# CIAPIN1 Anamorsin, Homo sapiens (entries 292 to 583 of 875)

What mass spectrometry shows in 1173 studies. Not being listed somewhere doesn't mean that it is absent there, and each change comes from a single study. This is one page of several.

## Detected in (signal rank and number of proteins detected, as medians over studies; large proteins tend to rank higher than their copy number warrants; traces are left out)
• NB4 cells [#1400 of 4900 (2 studies, 980 to 1800)]
• pancreatic cancer cell lines [#1200 of 3500 (1 study)]
• HepG2 cells [#1500 of 6000 (20 studies, middle half 1100 to 2000)]
• Huh7 cells (Homo sapiens with Severe acute respiratory syndrome coronavirus 2) [#1500 of 5900 (2 studies, 1100 to 1900)]
• NCI-H292 cells [#1500 of 6000 (1 study)]
• CD4+ T cells [#1700 of 7700 (3 studies, 1400 to 4800)]
• melanoma [#1700 of 7300 (3 studies, 1500 to 2600)]
• bladder cancer cell lines [#1400 of 4900 (1 study)]
• THP-1 cells (Homo sapiens with Semliki Forest virus) [#1400 of 4900 (1 study)]
• MOLT-4 cells [#1500 of 5600 (2 studies, 1400 to 1600)]
• PC-3 cells [#1600 of 6600 (8 studies, middle half 1400 to 1900)]
• AGS cells [#1500 of 5300 (3 studies, 1000 to 2300)]
• RPE1 cells [#1200 of 3800 (4 studies, 1000 to 1800)]
• HFFF-TERT fibroblasts (Homo sapiens with human cytomegalovirus) [#1500 of 5800 (1 study)]
• ChiPS4 cells [#1200 of 3900 (1 study)]
• embryonic stem cells [#1700 of 7100 (6 studies, 1100 to 1800)]
• pancreatic ductal adenocarcinoma cells [#760 of 1400 (1 study)]
• OV81.2 cells [#1700 of 7200 (1 study)]
• SUP-T1 cells [#1000 of 2700 (2 studies, 1000 to 1100)]
• Calu-3 cells [#1700 of 7400 (2 studies, 1200 to 2300)]
• synovial fibroblasts [#1300 of 4100 (2 studies, 440 to 2100)]
• DLD-1 cells [#1300 of 4200 (8 studies, middle half 1200 to 1500)]
• microglia [#1700 of 7200 (1 study)]
• colon cancer cells [#1600 of 6100 (1 study)]
• endothelial colony forming cells [#1900 of 8300 (1 study)]
• NIH:OVCAR-3 cells [#1400 of 4900 (1 study)]
• LN-229 cells [#1100 of 2900 (1 study)]
• Huh7 cells (Homo sapiens with MERS coronavirus) [#1700 of 6900 (1 study)]
• midbrain organoids [#1400 of 4400 (2 studies, 1000 to 1700)]
• peripheral blood leukocytes [#1300 of 4100 (1 study)]
• medulloblastoma tumor [#1900 of 8300 (1 study)]
• HSB-2 cells [#1200 of 3300 (1 study)]
• iPSC-derived neurons [#1700 of 6800 (6 studies, 1400 to 2100)]
• H441 cells [#1800 of 7700 (2 studies, 1700 to 1900)]
• RD cells (Homo sapiens with Enterovirus A71) [#1100 of 2600 (1 study)]
• ovarian tumor [#1800 of 7300 (3 studies, 1300 to 2000)]
• tonsil [#1300 of 3600 (2 studies, 1000 to 1500)]
• 1BR3-hTERT cells [#1800 of 7400 (1 study)]
• BT-549 cells [#1600 of 5900 (4 studies, 1500 to 2100)]
• SaOS-2 cells [#1800 of 7000 (1 study)]
• aortic endothelial cells [#1600 of 6100 (2 studies, 1400 to 1900)]
• HMy2.C1R cells [#1800 of 7700 (1 study)]
• 2102Ep cells [#1200 of 3200 (1 study)]
• H1792 cells [#1100 of 2900 (1 study)]
• colorectal adenoma [#1500 of 5200 (2 studies, 1400 to 1600)]
• MCF10A cells [#1600 of 5600 (9 studies, middle half 1400 to 1800)]
• MEG-01 cells [#1800 of 7300 (2 studies, 1600 to 2000)]
• glioma stem cells [#1800 of 7000 (3 studies, 880 to 2800)]
• U-87 MG cells [#1800 of 7400 (3 studies, 1400 to 2800)]
• pluripotent stem cells [#1600 of 5600 (1 study)]
• osteosarcoma cells [#1800 of 7100 (1 study)]
• LOUCY cells [#1300 of 3600 (1 study)]
• GP2d cells [#1700 of 6200 (1 study)]
• lung endothelial cells [#2000 of 8500 (1 study)]
• tear fluid [#1200 of 3100 (3 studies, 980 to 1400)]
• SNU-387 cells [#1700 of 6300 (2 studies, 1500 to 1900)]
• umbilical vein endothelial cells [#1600 of 5400 (5 studies, 1000 to 2600)]
• brain organoids (Homo sapiens with Oropouche virus) [#1600 of 5200 (1 study)]
• EGI-1 cells [#1600 of 5800 (1 study)]
• SW480 and SW620 cells [#1300 of 3700 (1 study)]
• KM12L4a cells [#1600 of 5600 (1 study)]
• SeAx cells [#1300 of 3500 (1 study)]
• brain endothelial cells [#2000 of 8500 (1 study)]
• bone marrow plasma cells [#1400 of 4400 (2 studies, 1400 to 1500)]
• sperm [#1500 of 4500 (6 studies, 660 to 2700)]
• Huh1 cells [#1700 of 5900 (2 studies, 1600 to 1800)]
• hCMEC/D3 cells [#1600 of 5500 (2 studies, 1200 to 2100)]
• lung adenocarcinoma cells [#1800 of 7100 (2 studies, 1600 to 2100)]
• CD34+ hematopoietic stem/progenitor cells [#1800 of 7000 (1 study)]
• THP-1 macrophages [#1500 of 4800 (8 studies, middle half 1100 to 2100)]
• enteroids [#1700 of 6300 (1 study)]
• keratinocytes [#1400 of 4100 (6 studies, 1000 to 2700)]
• RPTEC/TERT1 cells [#1300 of 3300 (2 studies, 1200 to 1300)]
• T cells [#1300 of 3700 (7 studies, 920 to 2000)]
• embryo [#760 of 1200 (1 study)]
• kidney endothelial cells [#2000 of 8500 (1 study)]
• endothelial cells [#1500 of 4300 (1 study)]
• A549 cells (Homo sapiens with Influenza B virus) [#1600 of 5300 (1 study)]
• blood platelets [#1300 of 3200 (3 studies, 1300 to 1800)]
• tumor interstitial fluid [#1100 of 2200 (1 study)]
• CaOV3 cells [#1600 of 5000 (1 study)]
• tumor [#1800 of 6200 (1 study)]
• frontal lobe [#1200 of 3000 (1 study)]
• cancer cell lines [#1900 of 6900 (2 studies, 1300 to 2500)]
• liver spheroids [#1700 of 5900 (1 study)]
• cerebral organoids [#1800 of 6100 (7 studies, 950 to 2600)]
• LNCaP AI cells [#1900 of 6700 (1 study)]
• HPAF-II cells [#1200 of 2700 (3 studies, 1100 to 2000)]
• blood outgrowth endothelial cells [#2100 of 8300 (1 study)]
• A431 cells [#1800 of 6200 (4 studies, 970 to 2000)]
• iPSC-derived midbrain progenitor cells [#1800 of 6700 (1 study)]
• ALL-SIL cells [#1300 of 3300 (1 study)]
• HPDE cells [#1100 of 2500 (1 study)]
• lymphoblastoid cells [#1400 of 3600 (2 studies, 1100 to 1700)]
• BT12 cells [#1100 of 2400 (1 study)]
• Calu-3 cells (Homo sapiens with Severe acute respiratory syndrome coronavirus 2) [#2000 of 7400 (4 studies, 1200 to 2800)]
• right atrium [#1700 of 5200 (2 studies, 1600 to 1700)]
• fibroblasts (Homo sapiens with human cytomegalovirus) [#1900 of 6600 (1 study)]
• peripheral blood mononuclear cells [#1800 of 6100 (4 studies, 1300 to 2200)]
• induced regulatory T cells [#1400 of 3500 (1 study)]
• SNU-423 cells [#1900 of 6600 (1 study)]
• epidermis of skin equivalent [#1400 of 3700 (1 study)]
• naive T cells [#1700 of 5400 (1 study)]
• cardiac endothelial cells [#2100 of 8400 (1 study)]
• LX-2 cells [#2000 of 7300 (2 studies, 1600 to 2400)]
• cardiac organoids [#1700 of 5200 (2 studies, 1300 to 2100)]
• SW1990 cells [#1900 of 7000 (1 study)]
• cardiac fibroblasts [#1300 of 3200 (2 studies, 1100 to 1500)]
• Hs 766T cells [#1100 of 2400 (2 studies, 1000 to 1200)]
• T47D cells [#1600 of 4800 (7 studies, 1400 to 1900)]
• Ramos cells [#1600 of 4500 (5 studies, 710 to 1600)]
• colon goblet cells [#1900 of 6800 (1 study)]
• WPMY-1 cells [#1300 of 3100 (1 study)]
• RD cells [#2100 of 7700 (2 studies, 1500 to 2600)]
• exocrine pancreas parenchyma [#1800 of 5900 (1 study)]
• sensorimotor cortex [#1300 of 3200 (1 study)]
• KGN cells [#1500 of 4100 (3 studies, 1500 to 1600)]
• liver endothelial cells [#2200 of 8400 (1 study)]
• kidney organoids [#1500 of 3800 (2 studies, 1000 to 1900)]
• foreskin fibroblasts [#2000 of 7200 (1 study)]
• cortical organoids [#1700 of 4900 (4 studies, 1600 to 1900)]
• WM-266-4 cells [#1200 of 2500 (1 study)]
• platelets [#1400 of 3500 (3 studies, 580 to 1700)]
• BT-20 cells [#2100 of 8100 (1 study)]
• RCC4 cells [#1900 of 6300 (1 study)]
• AsPC-1 cells [#1800 of 5300 (2 studies, 1500 to 2100)]
• NCI-H23 cells [#1800 of 5400 (2 studies, 1100 to 2400)]
• bronchial epithelial cells [#1600 of 4600 (2 studies, 1300 to 2000)]
• colon organoids [#1400 of 3300 (3 studies, 1000 to 1700)]
• monocytes [#1200 of 2600 (2 studies)]
• urothelial tumoroids [#1500 of 3800 (1 study)]
• umbilical cord blood [#1100 of 2200 (1 study)]
• MUTZ-3 cells [#1600 of 4200 (1 study)]
• KM12 cells [#1800 of 5500 (2 studies, 570 to 3000)]
• LM2 cells [#2100 of 7400 (1 study)]
• gingival fibroblasts (Homo sapiens with Human alphaherpesvirus 1) [#1800 of 5200 (1 study)]
• myotubes [#1700 of 4800 (1 study)]
• HPNE cells [#1700 of 4900 (1 study)]
• AML cells [#1900 of 5800 (4 studies, 1100 to 3100)]
• pancreatic tumor [#2200 of 8200 (2 studies, 2200 to 2300)]
• QH cells [#1500 of 3500 (1 study)]
• HCC827 cells [#1600 of 4500 (2 studies, 520 to 2800)]
• NCH82 cells [#1300 of 2600 (1 study)]
• DKFZ-BT40 cells [#1900 of 5600 (1 study)]
• C1R cells [#1200 of 2200 (1 study)]
• IMR-32 cells [#1400 of 3200 (1 study)]
• colorectal cancer organoids [#2000 of 6200 (3 studies, 1500 to 2400)]
• skin organoid epidermis [#2100 of 7100 (1 study)]
• left ventricle [#1900 of 5600 (4 studies, 1600 to 2600)]
• iPSC-derived microglia [#2000 of 6500 (3 studies, 1900 to 3000)]
• iPSC-derived astrocytes (Homo sapiens with JC polyomavirus) [#2200 of 7600 (1 study)]
• PL45 cells [#1200 of 2500 (1 study)]
• astrocytes [#1600 of 4000 (3 studies, 1400 to 2600)]
• naive pluripotent stem cells [#1600 of 4300 (1 study)]
• TEX cells [#2100 of 6800 (1 study)]
• left atrium [#1800 of 5300 (1 study)]
• myoblasts (Homo sapiens with Zika virus) [#1400 of 3300 (1 study)]
• pancreatic cancer cells [#2100 of 7000 (2 studies, 1500 to 2700)]
• intermediate monocytes [#1600 of 4100 (1 study)]
• bone marrow mesenchymal stem cells [#2100 of 7100 (1 study)]
• colorectal tumor [#1800 of 5100 (4 studies, 1500 to 3800)]
• liver sinusoidal endothelial cells [#2100 of 6800 (1 study)]
• MDA-MB-231 cells [#1700 of 4700 (33 studies, middle half 1300 to 2100)]
• cortical plate [#1300 of 2600 (1 study)]
• OE33 cells [#1700 of 4600 (2 studies, 1700 to 1800)]
• mature monocyte-derived dendritic cells [#1600 of 3800 (1 study)]
• giant cell tumor of bone cells [#2100 of 7000 (1 study)]
• lung [#2000 of 5800 (5 studies, 1300 to 3400)]
• Panc 10.05 cells [#1900 of 5500 (1 study)]
• teratoma [#1500 of 3400 (1 study)]
• BT40 cells [#1800 of 4600 (1 study)]
• patient-derived glioblastoma cells [#1600 of 4100 (1 study)]
• Hep3B2.1-7 cells [#2100 of 6600 (1 study)]
• monocyte-derived macrophages [#2000 of 5800 (5 studies, 1600 to 2800)]
• A673 cells [#2000 of 5900 (2 studies, 1600 to 2300)]
• LS1034 cells [#2300 of 7900 (1 study)]
• monocyte-derived mature dendritic cells [#1600 of 3900 (1 study)]
• pancreatic stroma [#1900 of 5300 (1 study)]
• memory T cells [#1900 of 5500 (1 study)]
• C-28/I2 cells [#1600 of 3800 (1 study)]
• renal proximal tubular epithelial cells [#2300 of 7500 (1 study)]
• 786-O cells [#1100 of 1900 (2 studies, 1100 to 1200)]
• T2 cells [#1800 of 4700 (1 study)]
• MCF-7 cells [#1900 of 5400 (24 studies, middle half 1600 to 2100)]
• skin [#1700 of 4100 (6 studies, 1200 to 3000)]
• MRC-5 cells [#1800 of 4700 (2 studies, 1500 to 2100)]
• SUIT-2 cells [#1300 of 2300 (2 studies, 1100 to 1400)]
• mature monocyte-derived dendritic cells (Homo sapiens with human herpesvirus 1) [#1600 of 3800 (1 study)]
• iPSC-derived podocytes [#1500 of 3400 (1 study)]
• urothelial tumor cells [#1600 of 3700 (1 study)]
• monocyte-derived mature dendritic cells (Homo sapiens with Human alphaherpesvirus 1) [#1700 of 3900 (1 study)]
• SK-N-SH cells (Homo sapiens with West Nile virus) [#1500 of 3200 (1 study)]
• UPMD2 cells [#1500 of 3200 (1 study)]
• tumor pericytes [#2000 of 5600 (1 study)]
• transplanted colon organoids [#1800 of 4700 (1 study)]
• kidney [#1800 of 4500 (1 study)]
• middle temporal gyrus [#1500 of 3200 (1 study)]
• SK-N-SH cells [#1500 of 3300 (1 study)]
• LNCaP cells [#1900 of 5000 (8 studies, middle half 1700 to 2100)]
• ventricular zone [#1400 of 2600 (1 study)]
• bone marrow mesenchymal progenitor cells [#1600 of 3500 (1 study)]
• B cells [#1800 of 4400 (2 studies, 1100 to 2500)]
• heart left ventricle [#2200 of 6800 (2 studies, 1300 to 3100)]
• BJ-5ta cells [#2200 of 6400 (1 study)]
• myoblasts [#1600 of 3400 (1 study)]
• cortical neurons [#1300 of 2200 (1 study)]
• choroid plexus organoids [#2200 of 6300 (1 study)]
• KYSE-270 cells [#2500 of 8300 (1 study)]
• iPSC-derived cardioids [#1800 of 4600 (1 study)]
• cancer-associated fibroblasts [#2200 of 6700 (2 studies, 2000 to 2500)]
• HepAD38 cells [#1800 of 4400 (1 study)]
• SK-N-SH cells (Homo sapiens with Japanese encephalitis virus) [#1600 of 3200 (1 study)]
• mature monocyte-derived dendritic cells (Homo sapiens with human herpesvirus 2) [#1700 of 3800 (1 study)]
• renal proximal tubular epithelial cells (Homo sapiens with BK polyomavirus) [#2400 of 7500 (1 study)]
• A549 cells (Homo sapiens with Human adenovirus C serotype 5) [#2100 of 5600 (1 study)]
• brainstem organoids [#1500 of 3000 (1 study)]
• jejunal enteroids [#2300 of 6700 (1 study)]
• kidney tubules [#2000 of 5000 (1 study)]
• conventional CD4+ T cells [#1500 of 3000 (1 study)]
• granulosa cells [#1800 of 4000 (4 studies, 1200 to 2700)]
• HFFF2 cells [#2300 of 6700 (1 study)]
• KURAMOCHI cells [#2000 of 5100 (1 study)]
• limbal epithelial stem cells [#1800 of 4100 (1 study)]
• LGG275 astrocytoma cells [#2000 of 5300 (1 study)]
• DAOY cells [#2200 of 5900 (2 studies, 2100 to 2200)]
• monocyte-derived mature dendritic cells (Homo sapiens with Human alphaherpesvirus 2) [#1800 of 3900 (1 study)]
• cerebral cortex [#2100 of 5500 (4 studies, 1500 to 3400)]
• SCaBER cells [#2100 of 5400 (1 study)]
• ACH-3P cells [#1400 of 2600 (1 study)]
• temporal cortex [#2000 of 4800 (2 studies, 1900 to 2000)]
• neutrophils [#1800 of 3800 (2 studies, 1100 to 2400)]
• OVSAHO cells [#2000 of 5000 (1 study)]
• RMG-1 cells [#1500 of 2500 (1 study)]
• melanoma tumor [#1500 of 2700 (1 study)]
• NCI-H838 cells [#1600 of 3100 (1 study)]
• osteoblasts [#2400 of 7100 (1 study)]
• aortic smooth muscle cells [#2100 of 5300 (1 study)]
• mesenchymal stem cells [#2400 of 6900 (2 studies, 2000 to 2800)]
• H1944 cells [#1500 of 2700 (1 study)]
• HPAC cells [#1400 of 2400 (3 studies, 1400 to 2600)]
• fibroblasts (Homo sapiens with Human betaherpesvirus 5) [#2400 of 6900 (1 study)]
• DKFZ-BT66 cells [#2200 of 5700 (1 study)]
• VM-Cub-1 cells [#1400 of 2400 (1 study)]
• THP-1 cells (Homo sapiens with Mycobacterium marinum) [#1600 of 3100 (1 study)]
• bone marrow leukemic blasts [#1400 of 2200 (1 study)]
• H226 cells [#1700 of 3100 (1 study)]
• gingival crevicular fluid (Homo sapiens with microbial community) [#1500 of 2500 (1 study)]
• hippocampal graft (Homo sapiens with Mus musculus) [#2600 of 7600 (1 study)]
• MDA-MB-231-LM2 cells [#2300 of 5600 (1 study)]
• HepaRG cells [#1500 of 2400 (1 study)]
• CFPAC-1 cells [#1400 of 2200 (2 studies, 1400 to 1500)]
• NCI-H1650 cells [#1800 of 3300 (1 study)]
• astrocytes (Homo sapiens with Severe acute respiratory syndrome coronavirus 2) [#2300 of 5600 (1 study)]
• LN-18 cells [#1400 of 2300 (1 study)]
• Capan-2 cells [#1800 of 3600 (2 studies, 1500 to 2200)]
• premotor cortex [#1900 of 3700 (1 study)]
• HCC1937 cells [#1900 of 4100 (1 study)]
• rectal cancer [#1900 of 4000 (1 study)]
• skin fibroblasts [#2000 of 4100 (7 studies, 1100 to 2700)]
• breast [#2500 of 6600 (2 studies, 2000 to 3000)]
• retina [#2000 of 4100 (2 studies, 1300 to 2600)]
• CD8+ T cell clones [#1700 of 2800 (1 study)]
• intestine [#1500 of 2400 (2 studies, 1400 to 1600)]
• CD34+ bone marrow cells [#2000 of 4100 (1 study)]
• esophagus [#2100 of 4600 (4 studies, 1300 to 2200)]
• HFFF-TERT fibroblasts [#2600 of 6900 (2 studies, 2200 to 2900)]
• lung tumor [#2200 of 4700 (5 studies, 1800 to 3100)]
• breast tumor [#2100 of 4500 (4 studies, 990 to 2200)]
• colon mucosa [#1900 of 3700 (4 studies, 1600 to 2700)]
• substantia nigra [#2200 of 5000 (2 studies, 1900 to 2600)]
• trophectoderm stem cells [#1700 of 3000 (1 study)]
• K029A cells [#2600 of 6600 (1 study)]
• ABC-1 cells [#1800 of 3300 (1 study)]
• H1688 cells [#1500 of 2200 (1 study)]
• podocytes [#1700 of 2900 (1 study)]
• bone marrow mesenchymal stromal cells [#2400 of 5800 (1 study)]
• chronic lymphocytic leukemia cells [#2000 of 3800 (3 studies, 1800 to 2000)]
• regulatory T cells [#1800 of 3100 (1 study)]
• CD4+CCR6+ T cells [#2300 of 5000 (1 study)]
• MKN cells [#1500 of 2200 (1 study)]
• fibroblasts [#2600 of 6800 (5 studies, 2000 to 2900)]
• dorsolateral prefrontal cortex [#1700 of 2800 (1 study)]
• kidney tubulointerstitium [#2700 of 6800 (1 study)]
• GAMG cells [#2700 of 7000 (2 studies, 1800 to 3500)]
• ovarian carcinoma [#2100 of 4400 (1 study)]
• UMRC-2 cells [#1600 of 2400 (1 study)]
• organotypic epidermis [#2600 of 6700 (1 study)]
• hTERT-BJ-5ta fibroblasts [#1600 of 2300 (1 study)]
• HFF-1 cells [#2400 of 5400 (3 studies, 1400 to 2900)]
• HMC3 cells [#2900 of 8100 (2 studies, 1900 to 4000)]
• SW1710 cells [#1600 of 2500 (1 study)]
• colon [#2200 of 4400 (5 studies, 1200 to 3000)]